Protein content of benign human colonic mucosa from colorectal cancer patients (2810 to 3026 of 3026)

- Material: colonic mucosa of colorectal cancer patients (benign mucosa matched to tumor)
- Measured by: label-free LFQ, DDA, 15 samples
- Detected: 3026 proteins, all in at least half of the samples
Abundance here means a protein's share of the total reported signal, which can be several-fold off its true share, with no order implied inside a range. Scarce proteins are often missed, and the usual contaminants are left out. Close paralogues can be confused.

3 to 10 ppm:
- ABCF3 ATP-binding cassette sub-family F member 3
- ACAD8 Isobutyryl-CoA dehydrogenase, mitochondrial
- ADISSP Adipose-secreted signaling protein
- AEBP1 Adipocyte enhancer-binding protein 1
- ALG5 Dolichyl-phosphate beta-glucosyltransferase
- APOL1 Apolipoprotein L1
- APOOL MICOS complex subunit MIC27
- ARFGAP1 ADP-ribosylation factor GTPase-activating protein 1
- ARFGEF1 Brefeldin A-inhibited guanine nucleotide-exchange protein 1
- ARL8A ADP-ribosylation factor-like protein 8A
- ATP6V1D V-type proton ATPase subunit D
- AUH Methylglutaconyl-CoA hydratase, mitochondrial
- BTF3L4 Transcription factor BTF3 homolog 4
- CAMK1D Calcium/calmodulin-dependent protein kinase type 1D
- CCDC124 Coiled-coil domain-containing protein 124
- CDK1 Cyclin-dependent kinase 1
- CHMP2B Charged multivesicular body protein 2b
- CHP1 Calcineurin B homologous protein 1
- COA6 Cytochrome c oxidase assembly factor 6 homolog
- COG4 Conserved oligomeric Golgi complex subunit 4
- COG5 Conserved oligomeric Golgi complex subunit 5
- COPS7A COP9 signalosome complex subunit 7a
- COPS7B COP9 signalosome complex subunit 7b
- CPA1 Carboxypeptidase A1
- CPSF3 Cleavage and polyadenylation specificity factor subunit 3
- CSTF1 Cleavage stimulation factor subunit 1
- CTCF Transcriptional repressor CTCF
- CTPS2 CTP synthase 2
- CYP27A1 Sterol 26-hydroxylase, mitochondrial
- DDX60 Probable ATP-dependent RNA helicase DDX60
- DKFZp686P15220 Ig-like domain-containing protein
- DPP9 Dipeptidyl peptidase 9
- DTD1 D-aminoacyl-tRNA deacylase 1
- DYSF Dysferlin
- EIF2B2 Translation initiation factor eIF2B subunit beta
- EIF2B3 Translation initiation factor eIF2B subunit gamma
- ENPP4 Bis(5'-adenosyl)-triphosphatase ENPP4
- ESRP2 Epithelial splicing regulatory protein 2
- EVL Ena/VASP-like protein
- FAHD2A/FAHD2B Oxaloacetate tautomerase FAHD2A, mitochondrial
- FAM107B Protein FAM107B
- FECH Ferrochelatase, mitochondrial
- FIP1L1 Pre-mRNA 3'-end-processing factor FIP1
- FLAD1 FAD synthase
- FNBP1L Formin-binding protein 1-like
- FOLR2 Folate receptor beta
- FUCA2 Plasma alpha-L-fucosidase
- FUNDC2 FUN14 domain-containing protein 2
- GALNS N-acetylgalactosamine-6-sulfatase
- GALT Galactose-1-phosphate uridylyltransferase
- GIMAP1 GTPase IMAP family member 1
- GLUL Glutamine synthetase
- GOPC Golgi-associated PDZ and coiled-coil motif-containing protein
- HERC4 Probable E3 ubiquitin-protein ligase HERC4
- HINT3 Adenosine 5'-monophosphoramidase HINT3
- HYI Putative hydroxypyruvate isomerase
- IGBP1 Immunoglobulin-binding protein 1
- IL18 Interleukin-18
- ILKAP Integrin-linked kinase-associated serine/threonine phosphatase 2C
- IRAG1 Inositol 1,4,5-triphosphate receptor associated 1
- ITM2C Integral membrane protein 2C
- KIAA1217 Sickle tail protein homolog
- L2HGDH L-2-hydroxyglutarate dehydrogenase, mitochondrial
- LCN2 Neutrophil gelatinase-associated lipocalin
- LIG3 DNA ligase 3
- LNPK Endoplasmic reticulum junction formation protein lunapark
- LRSAM1 E3 ubiquitin-protein ligase LRSAM1
- LSR Lipolysis-stimulated lipoprotein receptor
- MAIP1 m-AAA protease-interacting protein 1, mitochondrial
- MAP2K3 Dual specificity mitogen-activated protein kinase kinase 3
- MAP7 Ensconsin
- MCM2 DNA replication licensing factor MCM2
- MCM5 DNA replication licensing factor MCM5
- MECP2 Methyl-CpG-binding protein 2
- MGMT Methylated-DNA--protein-cysteine methyltransferase
- MNDA Myeloid cell nuclear differentiation antigen
- MPP1 55 kDa erythrocyte membrane protein
- MRPL40 Large ribosomal subunit protein mL40
- MRPL47 Large ribosomal subunit protein uL29m
- MRPL9 Large ribosomal subunit protein bL9m
- MRPS18B Small ribosomal subunit protein mS40
- MRPS2 Small ribosomal subunit protein uS2m
- MRPS23 Small ribosomal subunit protein mS23
- MRPS25 Small ribosomal subunit protein mS25
- MRPS26 Small ribosomal subunit protein mS26
- MRPS34 Small ribosomal subunit protein mS34
- MRPS7 Small ribosomal subunit protein uS7m
- MTARC2 Mitochondrial amidoxime reducing component 2
- NAA10 N-alpha-acetyltransferase 10
- NCS1 Neuronal calcium sensor 1
- ND4 NADH-ubiquinone oxidoreductase chain 4
- NDUFB11 NADH dehydrogenase [ubiquinone] 1 beta subcomplex subunit 11, mitochondrial
- NDUFV3 NADH dehydrogenase [ubiquinone] flavoprotein 3, mitochondrial
- NHSL3 NHS-like protein 3
- NUDCD2 NudC domain-containing protein 2
- NUDT9 ADP-ribose pyrophosphatase, mitochondrial
- NUP107 Nuclear pore complex protein Nup107
- NUP153 Nuclear pore complex protein Nup153
- OCLN Occludin
- PAIP1 Polyadenylate-binding protein-interacting protein 1
- PANK4 4'-phosphopantetheine phosphatase
- PARP9 Protein mono-ADP-ribosyltransferase PARP9
- PBXIP1 Pre-B-cell leukemia transcription factor-interacting protein 1
- PCDH1 Protocadherin-1
- PDK3 [Pyruvate dehydrogenase (acetyl-transferring)] kinase isozyme 3, mitochondrial
- PECAM1 Platelet endothelial cell adhesion molecule
- PGAM5 Serine/threonine-protein phosphatase PGAM5, mitochondrial
- PGM2L1 Glucose 1,6-bisphosphate synthase
- PLCD3 1-phosphatidylinositol 4,5-bisphosphate phosphodiesterase delta-3
- PLRG1 Pleiotropic regulator 1
- PNKP Bifunctional polynucleotide phosphatase/kinase
- PPID Peptidyl-prolyl cis-trans isomerase D
- PRKCD Protein kinase C delta type
- PRPF4 U4/U6 small nuclear ribonucleoprotein Prp4
- PRR15 Proline-rich protein 15
- PSIP1 PC4 and SFRS1-interacting protein
- PTGR3 Prostaglandin reductase 3
- PYCR1 Pyrroline-5-carboxylate reductase 1, mitochondrial
- PYCR2 Pyrroline-5-carboxylate reductase 2
- PYM1 Partner of Y14 and mago
- Q99785 Tumor protein p53-inducible protein 11
- QKI KH domain-containing RNA-binding protein QKI
- RAB32 Ras-related protein Rab-32
- RAB3GAP1 Rab3 GTPase-activating protein catalytic subunit
- RAB8B Ras-related protein Rab-8B
- RAI14 Ankycorbin
- RBM15 RNA-binding protein 15
- RBP1 Retinol-binding protein 1
- RDH14 Retinol dehydrogenase 14
- RFTN1 Raftlin
- RIPK1 Receptor-interacting serine/threonine-protein kinase 1
- SAA4 Serum amyloid A-4 protein
- SART1 U4/U6.U5 tri-snRNP-associated protein 1
- SCAF4 SR-related and CTD-associated factor 4
- SDC4 Syndecan-4
- SDHC Succinate dehydrogenase cytochrome b560 subunit, mitochondrial
- SEC11C Signal peptidase complex catalytic subunit SEC11C
- SEC61B Protein transport protein Sec61 subunit beta
- SEH1L Nucleoporin SEH1
- SF3B6 Splicing factor 3B subunit 6
- SHOC2 Leucine-rich repeat protein SHOC-2
- SMPDL3A Cyclic GMP-AMP phosphodiesterase SMPDL3A
- SNX27 Sorting nexin-27
- STRBP Spermatid perinuclear RNA-binding protein
- SUMO1/SUMO1P1 Small ubiquitin-related modifier 1
- SYNGR2 Synaptogyrin-2
- TATDN1 Deoxyribonuclease TATDN1
- TIA1 Cytotoxic granule associated RNA binding protein TIA1
- TIMM8B Mitochondrial import inner membrane translocase subunit Tim8 B
- TIMM9 Mitochondrial import inner membrane translocase subunit Tim9
- TJP3 Tight junction protein ZO-3
- TMEM263 Transmembrane protein 263
- TNXB
- TP53BP1 TP53-binding protein 1
- TRNT1 CCA tRNA nucleotidyltransferase 1, mitochondrial
- TXLNA Alpha-taxilin
- UBE2Z Ubiquitin-conjugating enzyme E2 Z
- VAT1L Synaptic vesicle membrane protein VAT-1 homolog-like
- VPS18 Vacuolar protein sorting-associated protein 18 homolog
- VPS26B Vacuolar protein sorting-associated protein 26B
- VPS28 Vacuolar protein sorting-associated protein 28 homolog
- VPS45 Vacuolar protein sorting-associated protein 45
- WBP2 WW domain-binding protein 2
- WDR5 WD repeat-containing protein 5
- WDR82 WD repeat-containing protein 82
- YAP1 Transcriptional coactivator YAP1
- YES1 Tyrosine-protein kinase Yes
- YTHDF3 YTH domain-containing family protein 3
- ZC3H14 Zinc finger CCCH domain-containing protein 14
- ZC3H15 Zinc finger CCCH domain-containing protein 15
- ZRANB2 Zinc finger Ran-binding domain-containing protein 2
- ZW10 Centromere/kinetochore protein zw10 homolog

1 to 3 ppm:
- AASDHPPT L-aminoadipate-semialdehyde dehydrogenase-phosphopantetheinyl transferase
- ACP2 Lysosomal acid phosphatase
- ACYP1 Acylphosphatase-1
- AIDA Axin interactor, dorsalization-associated protein
- ALDH1A3 Retinaldehyde dehydrogenase 3
- ALOX5AP Arachidonate 5-lipoxygenase-activating protein
- CD38 ADP-ribosyl cyclase/cyclic ADP-ribose hydrolase 1
- CD55 Complement decay-accelerating factor
- CRADD Death domain-containing protein CRADD
- CYBRD1 Plasma membrane ascorbate-dependent reductase CYBRD1
- DCAF7 DDB1- and CUL4-associated factor 7
- DCTD Deoxycytidylate deaminase
- DOCK2 Dedicator of cytokinesis protein 2
- EHBP1L1 EH domain-binding protein 1-like protein 1
- ELANE Neutrophil elastase
- FHIT Bis(5'-adenosyl)-triphosphatase
- FILIP1L Filamin A-interacting protein 1-like
- FKBP10 Peptidyl-prolyl cis-trans isomerase FKBP10
- GRK2 Beta-adrenergic receptor kinase 1
- HARS2 Histidine--tRNA ligase, mitochondrial
- IgH Ig heavy chain variable region
- KDSR 3-ketodihydrosphingosine reductase
- LZTFL1 Leucine zipper transcription factor-like protein 1
- MAN2C1 Alpha-mannosidase 2C1
- MAP2K4 Dual specificity mitogen-activated protein kinase kinase 4
- MAPRE3 Microtubule-associated protein RP/EB family member 3
- MICU1 Calcium uptake protein 1, mitochondrial
- MRPL32 Large ribosomal subunit protein bL32m
- NADK2 NAD kinase 2, mitochondrial
- PEX19 Peroxisomal biogenesis factor 19
- PKN2 Serine/threonine-protein kinase N2
- PTK7 Inactive tyrosine-protein kinase 7
- RBM17 Splicing factor 45
- RHEB GTP-binding protein Rheb
- RIGI Antiviral innate immune response receptor RIG-I
- RP2 Protein XRP2
- RRP12 RRP12-like protein
- SCLY Selenocysteine lyase
- SQSTM1 Sequestosome-1
- SRPK1 SRSF protein kinase 1
- TCOF1 Treacle protein
- TRIM47 E3 ubiquitin-protein ligase TRIM47
- UBXN7 UBX domain-containing protein 7
- WFS1 Wolframin
- ZC3H4 Zinc finger CCCH domain-containing protein 4